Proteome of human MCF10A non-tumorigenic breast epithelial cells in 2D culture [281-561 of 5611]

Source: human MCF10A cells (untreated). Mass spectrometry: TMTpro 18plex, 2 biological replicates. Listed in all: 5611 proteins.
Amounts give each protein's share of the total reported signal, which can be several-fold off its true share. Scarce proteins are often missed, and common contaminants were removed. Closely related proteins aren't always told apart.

Protein S100-A11 (S100A11): 0.06%; Eukaryotic translation initiation factor 3 subunit E (EIF3E): 0.06%; Large ribosomal subunit protein uL2 (RPL8): 0.06%; Interleukin enhancer-binding factor 3 (ILF3): 0.059%; Elongation factor 1-gamma (EEF1G): 0.059%; Ribonuclease inhibitor (RNH1): 0.059%; Trifunctional enzyme subunit beta, mitochondrial (HADHB): 0.059%; Guanine nucleotide-binding protein-like 3 (GNL3): 0.059%; 26S proteasome non-ATPase regulatory subunit 11 (PSMD11): 0.059%; La-related protein 1 (LARP1): 0.059%; Large ribosomal subunit protein eL6 (RPL6): 0.059%; Probable ATP-dependent RNA helicase DDX46 (DDX46): 0.059%; ATP-dependent DNA helicase Q1 (RECQL): 0.059%; Heterogeneous nuclear ribonucleoprotein D0 (HNRNPD): 0.059%; Protein flightless-1 homolog (FLII): 0.059%; Chloride intracellular channel protein 1 (CLIC1): 0.058%; Unconventional myosin-VI (MYO6): 0.058%; Double-stranded RNA-specific adenosine deaminase (ADAR): 0.058%; Amine oxidase [flavin-containing] A (MAOA): 0.058%; NADH-ubiquinone oxidoreductase 75 kDa subunit, mitochondrial (NDUFS1): 0.058%; 26S proteasome regulatory subunit 7 (PSMC2): 0.058%; Alanine--tRNA ligase, cytoplasmic (AARS1): 0.057%; Hypoxia up-regulated protein 1 (HYOU1): 0.057%.
Eukaryotic translation initiation factor 3 subunit M (EIF3M): 0.057%; Splicing factor 3B subunit 2 (SF3B2): 0.057%; Clustered mitochondria protein homolog (CLUH): 0.057%; Peptidyl-prolyl cis-trans isomerase D (PPID): 0.057%; Heterogeneous nuclear ribonucleoprotein A/B (HNRNPAB): 0.057%; Tubulin beta chain (TUBB): 0.057%; Hexokinase-1 (HK1): 0.056%; 5'-3' exoribonuclease 2 (XRN2): 0.056%; Structural maintenance of chromosomes protein 4 (SMC4): 0.056%; Glucose-6-phosphate 1-dehydrogenase (G6PD): 0.056%; Isocitrate dehydrogenase [NADP] cytoplasmic (IDH1): 0.056%; Leucine-rich repeat-containing protein 59 (LRRC59): 0.056%; AP-3 complex subunit beta-1 (AP3B1): 0.056%; Coatomer subunit delta (ARCN1): 0.056%; Serine hydroxymethyltransferase, mitochondrial (SHMT2): 0.056%; Keratin, type I cytoskeletal 19 (KRT19): 0.056%; Purine nucleoside phosphorylase (PNP): 0.056%; Inositol 1,4,5-trisphosphate-gated calcium channel ITPR3 (ITPR3): 0.055%; Core histone macro-H2A.1 (MACROH2A1): 0.055%; NAD-dependent malic enzyme, mitochondrial (ME2): 0.055%; Kinesin-1 heavy chain (KIF5B): 0.055%; Coatomer subunit beta' (COPB2): 0.055%; Non-selective voltage-gated ion channel VDAC2 (VDAC2): 0.055%.
Regulator of nonsense transcripts 1 (UPF1): 0.055%; Small ribosomal subunit protein eS19 (RPS19): 0.055%; Cell cycle and apoptosis regulator protein 2 (CCAR2): 0.055%; Eukaryotic translation initiation factor 3 subunit B (EIF3B): 0.054%; GTP-binding nuclear protein Ran (RAN): 0.054%; Nicotinamide phosphoribosyltransferase (NAMPT): 0.054%; Large ribosomal subunit protein uL11 (RPL12): 0.054%; Dolichyl-diphosphooligosaccharide--protein glycosyltransferase subunit 1 (RPN1): 0.054%; Dynamin-like GTPase OPA1, mitochondrial (OPA1): 0.054%; Exportin-5 (XPO5): 0.054%; Probable ATP-dependent RNA helicase DDX27 (DDX27): 0.054%; Calpain-2 catalytic subunit (CAPN2): 0.054%; Ras-related protein Rab-7a (RAB7A): 0.054%; 2-oxoglutarate dehydrogenase complex component E1 (OGDH): 0.054%; Mitochondrial 10-formyltetrahydrofolate dehydrogenase (ALDH1L2): 0.053%; Tight junction protein 2 (TJP2): 0.053%; tRNA methyltransferase 10 homolog C (TRMT10C): 0.053%; AP-2 complex subunit alpha-1 (AP2A1): 0.053%; Ran GTPase-activating protein 1 (RANGAP1): 0.053%; Protein arginine N-methyltransferase 1 (PRMT1): 0.053%; Phosphoserine aminotransferase (PSAT1): 0.053%; Small ribosomal subunit protein uS17 (RPS11): 0.052%; Ubiquitin carboxyl-terminal hydrolase 9X (USP9X): 0.052%.
Calcium-binding protein 39 (CAB39): 0.052%; 14-3-3 protein sigma (SFN): 0.052%; Nck-associated protein 1 (NCKAP1): 0.052%; RNA-binding protein 28 (RBM28): 0.052%; 14-3-3 protein epsilon (YWHAE): 0.052%; Nuclear pore complex protein Nup93 (NUP93): 0.052%; DNA replication licensing factor MCM4 (MCM4): 0.052%; Adenylyl cyclase-associated protein 1 (CAP1): 0.052%; Lupus La protein (SSB): 0.052%; Transcription intermediary factor 1-beta (TRIM28): 0.052%; 182 kDa tankyrase-1-binding protein (TNKS1BP1): 0.052%; BAR/IMD domain-containing adapter protein 2 (BAIAP2): 0.052%; Hsc70-interacting protein (ST13): 0.051%; Structural maintenance of chromosomes protein 3 (SMC3): 0.051%; Protein transport protein Sec31A (SEC31A): 0.051%; Glycogen phosphorylase, liver form (PYGL): 0.051%; Structural maintenance of chromosomes flexible hinge domain-containing protein 1 (SMCHD1): 0.051%; Large ribosomal subunit protein uL6 (RPL9): 0.051%; Ezrin (EZR): 0.051%; AP-1 complex subunit beta-1 (AP1B1): 0.051%; Bifunctional phosphoribosylaminoimidazole carboxylase/phosphoribosylaminoimidazole succinocarboxamide synthetase (PAICS): 0.051%; Intermembrane lipid transfer protein VPS13C (VPS13C): 0.051%; Farnesyl pyrophosphate synthase (FDPS): 0.051%.
Signal recognition particle subunit SRP54 (SRP54): 0.051%; Interleukin enhancer-binding factor 2 (ILF2): 0.05%; Coronin-1C (CORO1C): 0.05%; Importin-9 (IPO9): 0.05%; Calpain-1 catalytic subunit (CAPN1): 0.05%; Moesin (MSN): 0.05%; GMP synthase [glutamine-hydrolyzing] (GMPS): 0.05%; Presequence protease, mitochondrial (PITRM1): 0.05%; Ladinin-1 (LAD1): 0.05%; ATP-dependent RNA helicase DDX18 (DDX18): 0.05%; AP-3 complex subunit delta-1 (AP3D1): 0.05%; Large ribosomal subunit protein eL38 (RPL38): 0.05%; DNA replication licensing factor MCM3 (MCM3): 0.05%; Tubulin alpha-4A chain (TUBA4A): 0.05%; Periplakin (PPL): 0.05%; Acylamino-acid-releasing enzyme (APEH): 0.05%; Integrin alpha-2 (ITGA2): 0.05%; Neutral alpha-glucosidase AB (GANAB): 0.05%; Eukaryotic translation initiation factor 3 subunit C-like protein (EIF3CL): 0.049%; RNA cytidine acetyltransferase (NAT10): 0.049%; Ribonucleoside-diphosphate reductase large subunit (RRM1): 0.049%; Aspartate--tRNA ligase, cytoplasmic (DARS1): 0.049%; Histone H1.4 (H1-4): 0.049%.
Polyadenylate-binding protein 1 (PABPC1): 0.049%; Large ribosomal subunit protein uL16 (RPL10): 0.049%; Transportin-1 (TNPO1): 0.049%; Telomere-associated protein RIF1 (RIF1): 0.049%; Serpin H1 (SERPINH1): 0.049%; Cytochrome b-c1 complex subunit 2, mitochondrial (UQCRC2): 0.049%; Symplekin (SYMPK): 0.049%; Aldehyde dehydrogenase X, mitochondrial (ALDH1B1): 0.049%; Proliferating cell nuclear antigen (PCNA): 0.049%; 6-phosphogluconate dehydrogenase, decarboxylating (PGD): 0.049%; Parkinson disease protein 7 (PARK7): 0.049%; Serrate RNA effector molecule homolog (SRRT): 0.049%; Histone H1.1 (H1-1): 0.049%; Ubiquitin-like modifier-activating enzyme 6 (UBA6): 0.048%; Tripeptidyl-peptidase 2 (TPP2): 0.048%; Glycerol-3-phosphate dehydrogenase, mitochondrial (GPD2): 0.048%; 26S proteasome non-ATPase regulatory subunit 3 (PSMD3): 0.048%; Inosine triphosphate pyrophosphatase (ITPA): 0.048%; Elongation factor 1-delta (EEF1D): 0.048%; Golgin subfamily B member 1 (GOLGB1): 0.048%; Poly(rC)-binding protein 1 (PCBP1): 0.048%; WD repeat-containing protein 36 (WDR36): 0.048%; Polypyrimidine tract-binding protein 1 (PTBP1): 0.048%.
Inorganic pyrophosphatase (PPA1): 0.048%; Nuclear pore complex protein Nup98-Nup96 (NUP98): 0.048%; Coatomer subunit gamma-1 (COPG1): 0.048%; Gem-associated protein 4 (GEMIN4): 0.048%; Dual E2 ubiquitin-conjugating enzyme/E3 ubiquitin-protein ligase BIRC6 (BIRC6): 0.047%; Matrin-3 (MATR3): 0.047%; Eukaryotic peptide chain release factor GTP-binding subunit ERF3A (GSPT1): 0.047%; Ribosome biogenesis protein BMS1 homolog (BMS1): 0.047%; BOS complex subunit NOMO2 (NOMO2): 0.047%; 26S proteasome non-ATPase regulatory subunit 13 (PSMD13): 0.047%; Carbonic anhydrase 2 (CA2): 0.047%; Proteasome activator complex subunit 3 (PSME3): 0.047%; ADP/ATP translocase 2 (SLC25A5): 0.047%; Nucleolar protein 56 (NOP56): 0.047%; Lamin-B1 (LMNB1): 0.047%; Large ribosomal subunit protein P2 (RPLP2): 0.047%; Sister chromatid cohesion protein PDS5 homolog B (PDS5B): 0.047%; Large ribosomal subunit protein P1 (RPLP1): 0.047%; Plastin-3 (PLS3): 0.047%; Non-selective voltage-gated ion channel VDAC3 (VDAC3): 0.047%; Large ribosomal subunit protein eL13 (RPL13): 0.047%; Protein DEK (DEK): 0.047%; Aspartate aminotransferase, mitochondrial (GOT2): 0.046%.
Nucleoside diphosphate kinase A (NME1): 0.046%; Protein unc-45 homolog A (UNC45A): 0.046%; UDP-glucose:glycoprotein glucosyltransferase 1 (UGGT1): 0.046%; Lon protease homolog, mitochondrial (LONP1): 0.046%; D-3-phosphoglycerate dehydrogenase (PHGDH): 0.046%; U3 small nucleolar RNA-associated protein 14 homolog A (UTP14A): 0.046%; Peroxiredoxin-2 (PRDX2): 0.046%; Superkiller complex protein 3 (SKIC3): 0.046%; eIF5-mimic protein 1 (BZW2): 0.046%; Beta/gamma crystallin domain-containing protein 1 (CRYBG1): 0.046%; Eukaryotic translation initiation factor 2A (EIF2A): 0.046%; Heterogeneous nuclear ribonucleoprotein U-like protein 2 (HNRNPUL2): 0.046%; THO complex subunit 2 (THOC2): 0.046%; Eukaryotic translation initiation factor 3 subunit D (EIF3D): 0.045%; 3-hydroxyacyl-CoA dehydrogenase type-2 (HSD17B10): 0.045%; Apoptotic chromatin condensation inducer in the nucleus (ACIN1): 0.045%; Nardilysin (NRDC): 0.045%; Eukaryotic translation initiation factor 2 subunit 2 (EIF2S2): 0.045%; Interferon-induced, double-stranded RNA-activated protein kinase (EIF2AK2): 0.045%; Tyrosine-protein kinase BAZ1B (BAZ1B): 0.045%; Early endosome antigen 1 (EEA1): 0.045%; DnaJ homolog subfamily C member 13 (DNAJC13): 0.045%; Small ribosomal subunit protein uS12 (RPS23): 0.045%.
DNA-directed RNA polymerase II subunit RPB1 (POLR2A): 0.045%; FACT complex subunit SSRP1 (SSRP1): 0.045%; SWI/SNF-related matrix-associated actin-dependent regulator of chromatin subfamily A member 5 (SMARCA5): 0.045%; Calnexin (CANX): 0.045%; Glutamine--tRNA ligase (QARS1): 0.045%; Splicing factor 3A subunit 3 (SF3A3): 0.045%; Splicing factor, proline- and glutamine-rich (SFPQ): 0.045%; Alcohol dehydrogenase class-3 (ADH5): 0.045%; Small ribosomal subunit protein mS27 (MRPS27): 0.045%; Dynamin-2 (DNM2): 0.045%; 3-ketoacyl-CoA thiolase, mitochondrial (ACAA2): 0.045%; DNA (cytosine-5)-methyltransferase 1 (DNMT1): 0.045%; Nuclear pore complex protein Nup155 (NUP155): 0.044%; Ornithine aminotransferase, mitochondrial (OAT): 0.044%; Ubiquitin carboxyl-terminal hydrolase 24 (USP24): 0.044%; Integrin beta-1 (ITGB1): 0.044%; Probable E3 ubiquitin-protein ligase HERC4 (HERC4): 0.044%; Asparagine--tRNA ligase, cytoplasmic (NARS1): 0.044%; Extended synaptotagmin-2 (ESYT2): 0.044%; Host cell factor 1 (HCFC1): 0.044%; Golgin subfamily A member 3 (GOLGA3): 0.044%; Prolyl endopeptidase (PREP): 0.044%; Glycine--tRNA ligase (GARS1): 0.044%.
Nuclear pore complex protein Nup160 (NUP160): 0.044%; Methionine--tRNA ligase, cytoplasmic (MARS1): 0.044%; Non-POU domain-containing octamer-binding protein (NONO): 0.044%; Asparagine synthetase [glutamine-hydrolyzing] (ASNS): 0.044%; S-formylglutathione hydrolase (ESD): 0.044%; Sarcoplasmic/endoplasmic reticulum calcium ATPase 2 (ATP2A2): 0.044%; Enhancer of mRNA-decapping protein 4 (EDC4): 0.044%; Poly(rC)-binding protein 2 (PCBP2): 0.043%; Annexin A3 (ANXA3): 0.043%; Exosome RNA helicase MTR4 (MTREX): 0.043%; Cullin-1 (CUL1): 0.043%; Importin-4 (IPO4): 0.043%; Poly(U)-binding-splicing factor PUF60 (PUF60): 0.043%; DNA-directed RNA polymerase II subunit RPB2 (POLR2B): 0.043%; Small ribosomal subunit protein uS8 (RPS15A): 0.043%; Monocarboxylate transporter 4 (SLC16A3): 0.043%; Cathepsin D (CTSD): 0.043%; Phenylalanine--tRNA ligase beta subunit (FARSB): 0.043%; Protein CIP2A (CIP2A): 0.043%; Squalene synthase (FDFT1): 0.043%; Transcription factor BTF3 (BTF3): 0.043%; von Willebrand factor A domain-containing protein 8 (VWA8): 0.043%; Isocitrate dehydrogenase [NAD] subunit beta, mitochondrial (IDH3B): 0.043%.
Cation-independent mannose-6-phosphate receptor (IGF2R): 0.043%; Small ribosomal subunit protein eS25 (RPS25): 0.043%; Hepatoma-derived growth factor (HDGF): 0.043%; Integrator complex subunit 1 (INTS1): 0.043%; WD repeat-containing protein 75 (WDR75): 0.043%; DNA replication licensing factor MCM6 (MCM6): 0.042%; 26S proteasome regulatory subunit 6A (PSMC3): 0.042%; Succinate--CoA ligase [ADP-forming] subunit beta, mitochondrial (SUCLA2): 0.042%; Mitochondrial inner membrane m-AAA protease component AFG3L2 (AFG3L2): 0.042%; Cell division control protein 42 homolog (CDC42): 0.042%; Signal recognition particle receptor subunit alpha (SRPRA): 0.042%; Extended synaptotagmin-1 (ESYT1): 0.042%; Utrophin (UTRN): 0.042%; CCAAT/enhancer-binding protein zeta (CEBPZ): 0.042%; Activator of 90 kDa heat shock protein ATPase homolog 1 (AHSA1): 0.042%; Condensin complex subunit 3 (NCAPG): 0.042%; Ubiquitin carboxyl-terminal hydrolase 7 (USP7): 0.042%; Elongation factor G, mitochondrial (GFM1): 0.042%; Malate dehydrogenase, cytoplasmic (MDH1): 0.042%; 28S rRNA (cytosine(4447)-C(5))-methyltransferase (NOP2): 0.042%; U2 snRNP-associated SURP motif-containing protein (U2SURP): 0.042%; Medium-chain specific acyl-CoA dehydrogenase, mitochondrial (ACADM): 0.042%; Glutathione S-transferase kappa 1 (GSTK1): 0.042%.
ER membrane protein complex subunit 1 (EMC1): 0.042%; Caveolae-associated protein 2 (CAVIN2): 0.042%; Splicing factor U2AF 65 kDa subunit (U2AF2): 0.042%; Apoptosis inhibitor 5 (API5): 0.041%; ESF1 homolog (ESF1): 0.041%; Protein PRRC2C (PRRC2C): 0.041%; Heterogeneous nuclear ribonucleoprotein L (HNRNPL): 0.041%; Nucleoside diphosphate kinase B (NME2): 0.041%; Histone H1.2 (H1-2): 0.041%; Probable ATP-dependent RNA helicase DDX23 (DDX23): 0.041%; Ran-specific GTPase-activating protein (RANBP1): 0.041%; ATP-dependent RNA helicase DDX24 (DDX24): 0.041%; Integrin alpha-3 (ITGA3): 0.041%; Ribosomal RNA processing protein 1 homolog B (RRP1B): 0.041%; Exosome complex exonuclease RRP44 (DIS3): 0.041%; Far upstream element-binding protein 2 (KHSRP): 0.041%; Eukaryotic initiation factor 4A-I (EIF4A1): 0.041%; Retinoblastoma-associated protein (RB1): 0.041%; 4-trimethylaminobutyraldehyde dehydrogenase (ALDH9A1): 0.041%; Probable ATP-dependent RNA helicase DDX5 (DDX5): 0.041%; Catenin beta-1 (CTNNB1): 0.041%; Unconventional myosin-XVIIIa (MYO18A): 0.041%; Mitochondrial import receptor subunit TOM70 (TOMM70): 0.041%.
Prohibitin 1 (PHB1): 0.041%; ATP synthase peripheral stalk subunit OSCP, mitochondrial (ATP5PO): 0.041%; General transcription factor 3C polypeptide 1 (GTF3C1): 0.04%; RNA cytosine C(5)-methyltransferase NSUN2 (NSUN2): 0.04%; Dihydropyrimidinase-related protein 2 (DPYSL2): 0.04%.